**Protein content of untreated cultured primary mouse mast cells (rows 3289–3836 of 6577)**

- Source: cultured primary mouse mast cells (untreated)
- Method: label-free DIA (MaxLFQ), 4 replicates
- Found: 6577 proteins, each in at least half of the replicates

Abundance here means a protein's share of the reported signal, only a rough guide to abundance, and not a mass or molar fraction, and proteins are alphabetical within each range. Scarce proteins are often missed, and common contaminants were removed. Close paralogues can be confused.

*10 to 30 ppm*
- A430005L14Rik, RIKEN cDNA A430005L14 gene
- Abca7, ATP-binding cassette sub-family A member 7
- Abhd16a, Phosphatidylserine lipase ABHD16A
- Abhd17b, Alpha/beta hydrolase domain-containing protein 17B
- Acad9, Complex I assembly factor ACAD9, mitochondrial
- Acot9, Acyl-coenzyme A thioesterase 9, mitochondrial
- Acp6, Lysophosphatidic acid phosphatase type 6
- Actr3b, Actin-related protein 3B
- Adgrl1, Adhesion G protein-coupled receptor L1
- Afg3l2, Mitochondrial inner membrane m-AAA protease component AFG3L2
- Agap1, Arf-GAP with GTPase, ANK repeat and PH domain-containing protein 1
- Ahcyl1, S-adenosylhomocysteine hydrolase-like protein 1
- Ahr, Aryl hydrocarbon receptor
- Aimp2, Aminoacyl tRNA synthase complex-interacting multifunctional protein 2
- Akt2, RAC-beta serine/threonine-protein kinase
- Als2, Alsin
- Anapc13, Anaphase-promoting complex subunit 13
- Anapc15, Anaphase-promoting complex subunit 15
- Ankh, Mineralization regulator ANKH
- Ankib1, Ankyrin repeat and IBR domain-containing protein 1
- Ankrd54, Ankyrin repeat domain-containing protein 54
- Anxa2, Annexin A2
- Ap1g1, AP-1 complex subunit gamma-1
- Ap2a2, AP-2 complex subunit alpha-2
- Ap2s1, AP-2 complex subunit sigma
- Apc, Adenomatous polyposis coli protein
- Aph1a, Gamma-secretase subunit APH-1A
- Arb2a, Cotranscriptional regulator ARB2A
- Arhgap21, Rho GTPase-activating protein 21
- Arhgap27, Rho GTPase-activating protein 27
- Arid4a, AT-rich interactive domain-containing protein 4A
- Arl6ip6, ADP-ribosylation factor-like protein 6-interacting protein 6
- Arrdc1, Arrestin domain-containing protein 1
- Aspscr1, Tether containing UBX domain for GLUT4
- Atg12, Ubiquitin-like protein ATG12
- Atg9a, Autophagy-related protein 9A
- Atp13a1, Endoplasmic reticulum transmembrane helix translocase
- Atp13a2, Polyamine-transporting ATPase 13A2
- Atxn1l, Ataxin-1-like
- B2m, Beta-2-microglobulin
- Bad, Bcl2-associated agonist of cell death
- Bag5, BAG family molecular chaperone regulator 5
- Bcas3, BCAS3 microtubule associated cell migration factor
- Bet1, BET1 homolog
- Bloc1s2, Biogenesis of lysosome-related organelles complex 1 subunit 2
- Bloc1s5, Biogenesis of lysosome-related organelles complex 1 subunit 5
- Bsdc1, BSD domain-containing protein 1
- Btaf1, B-TFIID TATA-box-binding protein-associated factor 1
- Btbd1, BTB/POZ domain-containing protein 1
- Cbx1, Chromobox protein homolog 1
- Ccdc88a, Girdin
- Cd84, SLAM family member 5
- Cdc123, Translation initiation factor eIF2 assembly protein
- Cdc40, Pre-mRNA-processing factor 17
- Cdc42se1, CDC42 small effector protein 1
- Cdk17, Cyclin-dependent kinase 17
- Cdk2ap1, Cyclin-dependent kinase 2-associated protein 1
- Cdk4, Cyclin-dependent kinase 4
- Cdk6, Cyclin-dependent kinase 6
- Cdk7, Cyclin-dependent kinase 7
- Cdkn1a, Cyclin-dependent kinase inhibitor 1
- Cds2, Phosphatidate cytidylyltransferase 2
- Cdyl, Chromodomain Y-like protein
- Celsr3, Cadherin EGF LAG seven-pass G-type receptor 3
- Cep250, Centrosome-associated protein CEP250
- Cep55, Centrosomal protein of 55 kDa
- Cetn3, Centrin-3
- Cfap36, Cilia- and flagella-associated protein 36
- Cggbp1, CGG triplet repeat-binding protein 1
- Chaf1a, Chromatin assembly factor 1 subunit A
- Chchd5, Coiled-coil-helix-coiled-coil-helix domain-containing protein 5
- Chd8, Chromodomain-helicase-DNA-binding protein 8
- Chkb, Choline/ethanolamine kinase
- Cisd3, CDGSH iron-sulfur domain-containing protein 3, mitochondrial
- Ciz1, CDKN1A-interacting zinc finger protein 1
- Clcn7, H(+)/Cl(-) exchange transporter 7
- Cln3, Battenin
- Clptm1, Putative lipid scramblase CLPTM1
- Cnp, 2',3'-cyclic-nucleotide 3'-phosphodiesterase
- Cntrl, Centriolin
- Cntrob, Centrobin
- COA4, Cytochrome c oxidase assembly factor 4 homolog, mitochondrial
- Coa6, Cytochrome c oxidase assembly factor 6 homolog
- Coasy, Bifunctional coenzyme A synthase
- Cog1, Conserved oligomeric Golgi complex subunit 1
- Cog6, Conserved oligomeric Golgi complex subunit 6
- Commd4, COMM domain-containing protein 4
- Cop1, E3 ubiquitin-protein ligase COP1
- Cops6, COP9 signalosome complex subunit 6
- Cops7b, COP9 signalosome complex subunit 7b
- Cpsf3, Cleavage and polyadenylation specificity factor subunit 3
- Crbn, Protein cereblon
- Crtc1, CREB-regulated transcription coactivator 1
- Cstf3, Cleavage stimulation factor subunit 3
- Ctbp2, C-terminal-binding protein 2
- Ctdspl2, CTD small phosphatase-like protein 2
- Ctps2, CTP synthase 2
- Custos, Protein CUSTOS
- Cwc25, Pre-mRNA-splicing factor CWC25 homolog
- Cyba, Cytochrome b-245 light chain
- Cybc1, Cytochrome b-245 chaperone 1
- Daglb, Diacylglycerol lipase-beta
- Dcaf7, DDB1- and CUL4-associated factor 7
- Dcun1d1, DCN1-like protein 1
- Dcxr, L-xylulose reductase
- Dda1, DET1- and DDB1-associated protein 1
- Ddx20, Probable ATP-dependent RNA helicase DDX20
- Ddx24, ATP-dependent RNA helicase DDX24
- Dennd1b, DENN domain-containing protein 1B
- Dennd4a, DENN/MADD domain-containing 4A
- Dera, Deoxyribose-phosphate aldolase
- Dhx38, RNA helicase
- Dip2b, Disco-interacting protein 2 homolog B
- Dis3, Exosome complex exonuclease RRP44
- Dlgap4, Disks large-associated protein 4
- Dnah17, Dynein axonemal heavy chain 17
- Dnajb4, DnaJ homolog subfamily B member 4
- Dnase1l1, Deoxyribonuclease-1-like 1
- Dnttip1, Deoxynucleotidyltransferase terminal-interacting protein 1
- Dock5, Dedicator of cytokinesis protein 5
- Dtx3l, E3 ubiquitin-protein ligase DTX3L
- Dus1l, tRNA-dihydrouridine(16/17) synthase [NAD(P)(+)]-like
- Ears2, Nondiscriminating glutamyl-tRNA synthetase EARS2, mitochondrial
- Egr1, Early growth response protein 1
- Ehmt2, Histone-lysine N-methyltransferase EHMT2
- Eif2b3, Eukaryotic translation initiation factor 2B, subunit 3
- Eif4ebp2, Eukaryotic translation initiation factor 4E-binding protein 2
- Eipr1, EARP and GARP complex-interacting protein 1
- Elac2, Zinc phosphodiesterase ELAC protein 2
- Elp1, Elongator complex protein 1
- Emsy, BRCA2-interacting transcriptional repressor EMSY
- Eno2, Gamma-enolase
- Eno3, Beta-enolase
- Ercc1, DNA excision repair protein ERCC-1
- Ermp1, Endoplasmic reticulum metallopeptidase 1
- Ess2, Splicing factor ESS-2 homolog
- Exoc7, Exocyst complex component 7
- Exosc10, Exosome complex component 10
- Exosc7, Exosome complex exonuclease RRP42
- Fads2, Acyl-CoA 6-desaturase
- Faf1, FAS-associated factor 1
- Fam136a, Protein FAM136A
- Fam32a, Protein FAM32A
- Fam3a, Protein FAM3A
- Fam98c, Family with sequence similarity 98, member C
- Fbxl8, F-box/LRR-repeat protein 8
- Fbxo30, F-box only protein 30
- Fcho2, F-BAR domain only protein 2
- Fdx2, Ferredoxin-2, mitochondrial
- Fech, Ferrochelatase, mitochondrial
- Fgfr1op2, FGFR1 oncogene partner 2 homolog
- Fibp, Acidic fibroblast growth factor intracellular-binding protein
- Fnta, Protein farnesyltransferase/geranylgeranyltransferase type-1 subunit alpha
- Foxp1, Forkhead box protein P1
- Frmd8, FERM domain-containing protein 8
- Fryl, FRY-like transcription coactivator
- Fto, Alpha-ketoglutarate-dependent dioxygenase FTO
- Gab2, GRB2-associated-binding protein 2
- Gbf1, Golgi-specific brefeldin A-resistance guanine nucleotide exchange factor 1
- Gcc2, GRIP and coiled-coil domain-containing protein 2
- Gdap2, Ganglioside-induced differentiation-associated protein 2
- Gfi1, Zinc finger protein Gfi-1
- Gigyf1, GRB10-interacting GYF protein 1
- Gins2, DNA replication complex GINS protein PSF2
- Gins3, DNA replication complex GINS protein PSF3
- Gk, Glycerol kinase
- Glg1, Golgi apparatus protein 1
- Gmeb1, Glucocorticoid modulatory element-binding protein 1
- Gmeb2, Glucocorticoid modulatory element-binding protein 2
- Gnaq, Guanine nucleotide-binding protein G(q) subunit alpha
- Gpaa1, GPI-anchor transamidase component GPAA1
- Gramd4, GRAM domain-containing protein 4
- Grwd1, Glutamate-rich WD repeat-containing protein 1
- Gsdme, Gasdermin-E
- Gse1, Genetic suppressor element 1
- Gstt2, Glutathione S-transferase theta-2
- Gtf3c3, General transcription factor IIIC, polypeptide 3
- Hddc2, 5'-deoxynucleotidase HDDC2
- Heatr5b, HEAT repeat-containing protein 5B
- Hectd4, HECT domain E3 ubiquitin protein ligase 4
- Hgh1, Protein HGH1 homolog
- Hic1, Hypermethylated in cancer 1 protein
- Hmg20a, High mobility group protein 20A
- Hmgcl, Hydroxymethylglutaryl-CoA lyase, mitochondrial
- Hpf1, Histone PARylation factor 1
- Hsd17b10, 3-hydroxyacyl-CoA dehydrogenase type-2
- Hsd17b8, (3R)-3-hydroxyacyl-CoA dehydrogenase
- Iap, IgE-binding protein
- Ift22, Intraflagellar transport protein 22 homolog
- Igtp, Immunity-related GTPase family M protein 3
- Ikbkb, Inhibitor of nuclear factor kappa-B kinase subunit beta
- Ilkap, Integrin-linked kinase-associated serine/threonine phosphatase 2C
- Ilvbl, 2-hydroxyacyl-CoA lyase 2
- Ints6l, Integrator complex subunit 6-like
- Iqsec1, IQ motif and SEC7 domain-containing protein 1
- Irgm2, Immunity-related GTPase family M protein 2
- Isg20l2, Interferon-stimulated 20 kDa exonuclease-like 2
- Itfg1, T-cell immunomodulatory protein
- Itpkc, Inositol-trisphosphate 3-kinase C
- Itpr3, Inositol 1,4,5-trisphosphate-gated calcium channel ITPR3
- Junb, Transcription factor JunB
- Kcnn4, Intermediate conductance calcium-activated potassium channel protein 4
- Khnyn, Protein KHNYN
- Kiaa2013, Uncharacterized protein KIAA2013
- Kif15, Kinesin-like protein KIF15
- Kif22, Kinesin-like protein KIF22
- Kif3b, Kinesin-like protein KIF3B
- Klk8, Kallikrein-8
- Krr1, KRR1 small subunit processome component homolog
- Kti12, Protein KTI12 homolog
- Ktn1, Kinectin
- Kxd1, KxDL motif-containing protein 1
- Lactb, Serine beta-lactamase-like protein LACTB, mitochondrial
- Lgals3bp, Galectin-3-binding protein
- Lrch1, Leucine-rich repeat and calponin homology domain-containing protein 1
- Lrch3, DISP complex protein LRCH3
- Lrp12, Low-density lipoprotein receptor-related protein 12
- Lrrc40, Leucine-rich repeat-containing protein 40
- Lrrc7, Leucine-rich repeat-containing protein 7
- Ltv1, Protein LTV1 homolog
- Luc7l, Putative RNA-binding protein Luc7-like 1
- Lyst, Lysosomal-trafficking regulator
- Lztfl1, Leucine zipper transcription factor-like protein 1
- Mad2l1, Mitotic spindle assembly checkpoint protein MAD2A
- Mafk, Transcription factor MafK
- Magt1, Dolichyl-diphosphooligosaccharide--protein glycosyltransferase subunit MAGT1
- Mamdc4, Apical endosomal glycoprotein
- Mbd1, Methyl-CpG-binding domain protein 1
- Mbp, Myelin basic protein
- Meaf6, Chromatin modification-related protein MEAF6
- Med15, Mediator of RNA polymerase II transcription subunit 15
- Med29, Mediator of RNA polymerase II transcription subunit 29
- Med8, Mediator of RNA polymerase II transcription subunit 8
- Mef2d, Myocyte-specific enhancer factor 2D
- Metap1, Methionine aminopeptidase 1
- Mettl3, N(6)-adenosine-methyltransferase catalytic subunit METTL3
- Mfsd1, Lysosomal dipeptide transporter MFSD1
- Mfsd6, Major facilitator superfamily domain-containing protein 6
- Mgat2, Alpha-1,6-mannosyl-glycoprotein 2-beta-N-acetylglucosaminyltransferase
- Mgat5, Alpha-1,6-mannosylglycoprotein 6-beta-N-acetylglucosaminyltransferase A
- Micos13, MICOS complex subunit MIC13
- Milr1, Allergin-1
- Mix23, Protein MIX23
- Mkrn1, E3 ubiquitin-protein ligase makorin-1
- Mlf2, Myeloid leukemia factor 2
- Mmab, Corrinoid adenosyltransferase MMAB
- Mmut, Methylmalonyl-CoA mutase, mitochondrial
- Mnat1, CDK-activating kinase assembly factor MAT1
- Mob2, MOB kinase activator 2
- Mon2, Protein MON2 homolog
- Morf4l2, Mortality factor 4-like protein 2
- Mpdu1, Mannose-P-dolichol utilization defect 1 protein
- Mphosph10, U3 small nucleolar ribonucleoprotein protein MPP10
- Mpi, Mannose-6-phosphate isomerase
- Mrgbp, MRG/MORF4L-binding protein
- Mrpl24, Large ribosomal subunit protein uL24m
- Mrpl34, Large ribosomal subunit protein bL34m
- Mrpl38, Large ribosomal subunit protein mL38
- Mrpl41, Large ribosomal subunit protein mL41
- Mrps11, Small ribosomal subunit protein uS11m
- Mrps12, Small ribosomal subunit protein uS12m
- Mrps18a, Large ribosomal subunit protein mL66
- Mrps23, Small ribosomal subunit protein mS23
- Mrps26, Small ribosomal subunit protein mS26
- Mrps34, Small ribosomal subunit protein mS34
- Mrps5, Small ribosomal subunit protein uS5m
- Mrtfb, Myocardin-related transcription factor B
- Mrto4, mRNA turnover protein 4 homolog
- Mtch1, Mitochondrial carrier homolog 1
- Mtch2, Mitochondrial carrier homolog 2
- Mtmr2, Phosphatidylinositol-3,5-bisphosphate 3-phosphatase MTMR2
- Mtmr9, Myotubularin-related protein 9
- Mtrf1l, Peptide chain release factor 1-like, mitochondrial
- Mtx1, Metaxin-1
- Myd88, Myeloid differentiation primary response protein MyD88
- Mydgf, Myeloid-derived growth factor
- Ncapd3, Condensin-2 complex subunit D3
- Ncf2, Neutrophil cytosol factor 2
- Nckap1l, Nck-associated protein 1-like
- Ncoa2, Nuclear receptor coactivator 2
- Nde1, Nuclear distribution protein nudE homolog 1
- Ndrg3, Protein NDRG3
- Ndufaf3, NADH dehydrogenase [ubiquinone] 1 alpha subcomplex assembly factor 3
- Ndufaf7, Protein arginine methyltransferase NDUFAF7, mitochondrial
- Ndufb5, NADH dehydrogenase [ubiquinone] 1 beta subcomplex subunit 5, mitochondrial
- Ndufs2, NADH dehydrogenase [ubiquinone] iron-sulfur protein 2, mitochondrial
- Ndufs7, NADH dehydrogenase [ubiquinone] iron-sulfur protein 7, mitochondrial
- Nek9, Serine/threonine-protein kinase Nek9
- Nelfa, Negative elongation factor A
- Neo1, Neogenin
- Nfyc, Nuclear transcription factor Y subunit gamma
- Ngly1, Peptide-N(4)-(N-acetyl-beta-glucosaminyl)asparagine amidase
- Nhlrc2, NHL repeat-containing protein 2
- Nhlrc3, NHL repeat-containing protein 3
- Nif3l1, NIF3-like protein 1
- Nin, Ninein
- Nkap, NF-kappa-B-activating protein
- Nob1, RNA-binding protein NOB1
- Nop16, Nucleolar protein 16
- Nop9, Nucleolar protein 9
- Nrbf2, Nuclear receptor-binding factor 2
- Nsd3, Histone-lysine N-methyltransferase NSD3
- Nt5c3a, Cytosolic 5'-nucleotidase 3A
- Nudcd3, NudC domain-containing protein 3
- Nudt16, U8 snoRNA-decapping enzyme
- Nudt7, Peroxisomal coenzyme A diphosphatase NUDT7
- Nudt9, ADP-ribose pyrophosphatase, mitochondrial
- Nup155, Nuclear pore complex protein Nup155
- Ocrl, Inositol polyphosphate 5-phosphatase OCRL
- Odr4, Protein odr-4 homolog
- Ogt, UDP-N-acetylglucosamine--peptide N-acetylglucosaminyltransferase 110 kDa subunit
- Otud7b, OTU domain-containing protein 7B
- Otulin, Ubiquitin thioesterase otulin
- Ovca2, Esterase OVCA2
- Palm, Paralemmin-1
- Pan3, PAN2-PAN3 deadenylation complex subunit Pan3
- Pank1, Pantothenate kinase 1
- Parp2, Poly [ADP-ribose] polymerase 2
- Pcf11, Pre-mRNA cleavage complex 2 protein Pcf11
- Pcm1, Pericentriolar material 1 protein
- Pcyt1b, Choline-phosphate cytidylyltransferase B
- Pde12, 2',5'-phosphodiesterase 12
- Pdpk1, 3-phosphoinositide-dependent protein kinase 1
- Pdrg1, p53 and DNA damage-regulated protein 1
- Pelo, Protein pelota homolog
- Pes1, Pescadillo homolog
- Pfkfb3, 6-phosphofructo-2-kinase/fructose-2,6-biphosphatase 3
- Pfkfb4, 6-phosphofructo-2-kinase/fructose-2,6-bisphosphatase 4
- Pgm5, Phosphoglucomutase-like protein 5
- Phf14, PHD finger protein 14
- Phf3, PHD finger protein 3
- Pigk, GPI-anchor transamidase
- Pigs, GPI-anchor transamidase component PIGS
- Pigt, GPI-anchor transamidase component PIGT
- Pik3r1, Phosphatidylinositol 3-kinase regulatory subunit alpha
- Pik3r4, Phosphoinositide 3-kinase regulatory subunit 4
- Pikfyve, 1-phosphatidylinositol 3-phosphate 5-kinase
- Pip4p1, Type 1 phosphatidylinositol 4,5-bisphosphate 4-phosphatase
- Pitpnc1, Cytoplasmic phosphatidylinositol transfer protein 1
- Pja2, E3 ubiquitin-protein ligase Praja-2
- Pla2g15, Lysosomal phospholipase A and acyltransferase
- Plekhg3, Pleckstrin homology domain-containing family G member 3
- Plscr4, Phospholipid scramblase 4
- Pmf1, Polyamine-modulated factor 1
- Pnkp, Bifunctional polynucleotide phosphatase/kinase
- Pnpla2, Patatin-like phospholipase domain-containing protein 2
- Pnpla6, Patatin-like phospholipase domain-containing protein 6
- Pola1, DNA polymerase alpha catalytic subunit
- Pola2, DNA polymerase alpha subunit B
- Pold1, DNA polymerase delta catalytic subunit
- Pop1, Processing of 1, ribonuclease P/MRP family, (S. cerevisiae)
- Pou2f1, POU domain, class 2, transcription factor 1
- Ppan, Suppressor of SWI4 1 homolog
- Ppie, Peptidyl-prolyl cis-trans isomerase E
- Ppil4, Peptidyl-prolyl cis-trans isomerase-like 4
- Ppm1e, Protein phosphatase 1E
- Ppm1h, Protein phosphatase 1H
- Ppp1r11, E3 ubiquitin-protein ligase PPP1R11
- Ppp2r1b, Serine/threonine-protein phosphatase 2A 65 kDa regulatory subunit A beta isoform
- Prep, Prolyl endopeptidase
- Prim2, DNA primase large subunit
- Prmt3, Protein arginine N-methyltransferase 3
- Prpf38a, Pre-mRNA-splicing factor 38A
- Prps1, Ribose-phosphate pyrophosphokinase 1
- Prpsap1, Phosphoribosyl pyrophosphate synthase-associated protein 1
- Psmb10, Proteasome subunit beta type-10
- Psph, Phosphoserine phosphatase
- Ptp4a1, Protein tyrosine phosphatase type IVA 1
- Ptpn9, Tyrosine-protein phosphatase non-receptor type 9
- Ptrhd1, Putative peptidyl-tRNA hydrolase PTRHD1
- Pum3, Pumilio homolog 3
- Pxk, PX domain-containing protein kinase-like protein
- Pxmp4, Peroxisomal membrane protein 4
- Pycr3, Pyrroline-5-carboxylate reductase 3
- Q922M7, Ashwin
- Rab19, Ras-related protein Rab-19
- Rab24, Ras-related protein Rab-24
- Rab3a, Ras-related protein Rab-3A
- Rab43, Ras-related protein Rab-43
- Racgap1, Rac GTPase-activating protein 1
- Radx, RPA-related protein RADX
- Rae1, mRNA export factor
- Rai1, Retinoic acid-induced protein 1
- Rala, Ras-related protein Ral-A
- Ranbp10, Ran-binding protein 10
- Ranbp9, Ran-binding protein 9
- Rap2a, Ras-related protein Rap-2a
- Rassf5, Ras association domain-containing protein 5
- Rbbp5, Retinoblastoma-binding protein 5
- Rbbp6, E3 ubiquitin-protein ligase RBBP6
- Rbbp9, Serine hydrolase RBBP9
- Rbm12b2, RNA-binding protein 12B-B
- Rbm26, RNA-binding protein 26
- Rcor3, REST corepressor 3
- Rdh14, Retinol dehydrogenase 14
- Rer1, Protein RER1
- Rfc1, Replication factor C subunit 1
- Rfc5, Replication factor C subunit 5
- Rgs19, Regulator of G-protein signaling 19
- Ring1, E3 ubiquitin-protein ligase RING1
- Riok3, Serine/threonine-protein kinase RIO3
- Rnf141, RING finger protein 141
- Rnf181, E3 ubiquitin-protein ligase RNF181
- Rnf213, E3 ubiquitin-protein ligase RNF213
- Rock2, Rho-associated protein kinase 2
- Rp2, Protein XRP2
- Rprm, Protein reprimo
- Rrp12, RRP12-like protein
- Rrp8, Ribosomal RNA-processing protein 8
- Rrp9, U3 small nucleolar RNA-interacting protein 2
- Rsrc1, Serine/Arginine-related protein 53
- Rufy3, Protein RUFY3
- Rwdd4, RWD domain-containing protein 4
- Samd13, Sterile alpha motif domain-containing protein 13
- Sar1a, Small COPII coat GTPase SAR1A
- Scaf1, Splicing factor, arginine/serine-rich 19
- Scaf8, SR-related and CTD-associated factor 8
- Sccpdh, Saccharopine dehydrogenase-like oxidoreductase
- Sdhaf2, Succinate dehydrogenase assembly factor 2, mitochondrial
- Sec13, Protein SEC13 homolog
- Sec14l1, SEC14-like protein 1
- Sec24d, Sec24-related gene family, member D (S. cerevisiae)
- Selenoo, Protein adenylyltransferase SelO, mitochondrial
- Senp7, Sentrin-specific protease 7
- Sephs2, Selenide, water dikinase 2
- Sft2d2, Vesicle transport protein SFT2B
- Sh3bp2, SH3 domain-binding protein 2
- Shisa2, Protein shisa-2 homolog
- Shmt1, Serine hydroxymethyltransferase, cytosolic
- Sike1, Suppressor of IKBKE 1
- Sin3b, Paired amphipathic helix protein Sin3b
- Slc6a4, Sodium-dependent serotonin transporter
- Slco4a1, Solute carrier organic anion transporter family member 4A1
- Smap1, Stromal membrane-associated protein 1
- Smarcad1, SWI/SNF-related matrix-associated actin-dependent regulator of chromatin subfamily A containing DEAD/H box 1
- Smarcb1, SWI/SNF-related matrix-associated actin-dependent regulator of chromatin subfamily B member 1
- Smndc1, Survival of motor neuron-related-splicing factor 30
- Snx30, Sorting nexin-30
- Soat1, Sterol O-acyltransferase 1
- Sp110, Sp110 nuclear body protein
- Spast, Spastin
- Spin1, Spindlin-1
- Srpk2, SRSF protein kinase 2
- Ssh3, Protein phosphatase Slingshot homolog 3
- Ssna1, Microtubule nucleation factor SSNA1
- Stag2, Cohesin subunit SA-2
- Stat2, Signal transducer and activator of transcription 2
- Stat5a, Signal transducer and activator of transcription 5A
- Stat5b, Signal transducer and activator of transcription 5B
- Strn3, Striatin-3
- Stx16, Syntaxin-16
- Stx2, Syntaxin-2
- Supt6h, Transcription elongation factor SPT6
- Swi5, DNA repair protein SWI5 homolog
- Syn1, Synapsin-1
- Synj2, Synaptojanin-2
- Szrd1, SUZ RNA-binding domain-containing
- Tab2, TGF-beta-activated kinase 1 and MAP3K7-binding protein 2
- Tacc3, Transforming acidic coiled-coil-containing protein 3
- Taf12, Transcription initiation factor TFIID subunit 12
- Tal1, T-cell acute lymphocytic leukemia protein 1 homolog
- Tango2, Transport and Golgi organization 2 homolog
- Tap2, Antigen peptide transporter 2
- Tars2, Threonine--tRNA ligase, mitochondrial
- Tasor, Protein TASOR
- Tbc1d22a, TBC1 domain family member 22A
- Tbcel, Tubulin-specific chaperone cofactor E-like protein
- Tbk1, Serine/threonine-protein kinase TBK1
- Tcf25, Ribosome quality control complex subunit TCF25
- Tdrd3, Tudor domain-containing protein 3
- Tesk2, Dual specificity testis-specific protein kinase 2
- Tfrc, Transferrin receptor protein 1
- Tgs1, Trimethylguanosine synthase
- Thoc1, THO complex subunit 1
- Thoc2, THO complex subunit 2
- Thumpd3, tRNA (guanine(6)-N(2))-methyltransferase THUMP3
- Tmed7, Transmembrane p24-trafficking protein 7
- Tmed8, Protein TMED8
- Tmem106a, Transmembrane protein 106A
- Tmtc3, Protein O-mannosyl-transferase TMTC3
- Tmub1, Transmembrane and ubiquitin-like domain-containing protein 1
- Tnfaip3, Tumor necrosis factor alpha-induced protein 3
- Tnfrsf21, Tumor necrosis factor receptor superfamily member 21
- Tnpo3, Transportin-3
- Tnrc6b, Trinucleotide repeat-containing gene 6B protein
- Tom1l2, TOM1-like protein 2
- Tor1aip2, Torsin-1A-interacting protein 2
- Trappc4, Trafficking protein particle complex subunit 4
- Trim12c, Tripartite motif-containing 12C
- Trip11, Thyroid hormone receptor interactor 11
- Trir, Telomerase RNA component interacting RNase
- Trmt2a, tRNA (uracil-5-)-methyltransferase homolog A
- Trmt5, tRNA (guanine(37)-N(1))-methyltransferase
- Tsnax, Translin-associated protein X
- Tspan31, Tetraspanin-31
- Ttc28, Tetratricopeptide repeat protein 28
- Tubgcp2, Gamma-tubulin complex component 2
- Twf1, Twinfilin-1
- Uba5, Ubiquitin-like modifier-activating enzyme 5
- Ube2a, Ubiquitin-conjugating enzyme E2 A
- Ube2q1, Ubiquitin-conjugating enzyme E2 Q1
- Ubp1, Upstream-binding protein 1
- Ubr2, E3 ubiquitin-protein ligase UBR2
- Uckl1, Uridine-cytidine kinase-like 1
- Uhrf1, E3 ubiquitin-protein ligase UHRF1
- Uimc1, BRCA1-A complex subunit RAP80
- Ulbp1, UL16-binding protein 1
- Umps, Uridine 5'-monophosphate synthase
- Use1, Vesicle transport protein USE1
- Usp15, Ubiquitin carboxyl-terminal hydrolase 15
- Utp14a, U3 small nucleolar RNA-associated protein 14 homolog A
- Utp18, U3 small nucleolar RNA-associated protein 18 homolog
- Uvrag, UV radiation resistance-associated protein
- Vegfc, Vascular endothelial growth factor C
- Vps26b, Vacuolar protein sorting-associated protein 26B
- Vps35l, VPS35 endosomal protein-sorting factor-like
- Vps50, Syndetin
- Vps51, Vacuolar protein sorting-associated protein 51 homolog
- Wac, WW domain-containing adapter protein with coiled-coil
- Washc4, WASH complex subunit 4
- Washc5, WASH complex subunit 5
- Wdfy3, WD repeat and FYVE domain-containing protein 3
- Wdr4, tRNA (guanine-N(7)-)-methyltransferase non-catalytic subunit WDR4
- Wdr5, WD repeat-containing protein 5
- Wdr70, WD repeat-containing protein 70
- Wiz, Protein Wiz
- Wrnip1, ATPase WRNIP1
- Wtap, Pre-mRNA-splicing regulator WTAP
- Xab2, Pre-mRNA-splicing factor SYF1
- Xpo5, Exportin-5
- Yipf4, Protein YIPF4
- Ythdf2, YTH domain-containing family protein 2
- Zbtb38, Zinc finger and BTB domain-containing 38
- Zc2hc1a, Zinc finger C2HC domain-containing protein 1A
- Zc3h13, Zinc finger CCCH domain-containing protein 13
- Zc3hc1, Zinc finger C3HC-type protein 1
- Zdhhc5, Palmitoyltransferase ZDHHC5
- Zfand5, AN1-type zinc finger protein 5
- Zfp644, Zinc finger protein 644
- Zmynd8, Zinc finger, MYND-type-containing 8
- Znf148, Zinc finger protein 148
- Znf330, Zinc finger protein 330
- Znf512, Zinc finger protein 512
- Znf706, Zinc finger protein 706
- Znf800, Zinc finger protein 800
- Zswim8, Zinc finger SWIM domain-containing protein 8
- Zw10, Centromere/kinetochore protein zw10 homolog
- Zzef1, Zinc finger ZZ-type and EF-hand domain-containing protein 1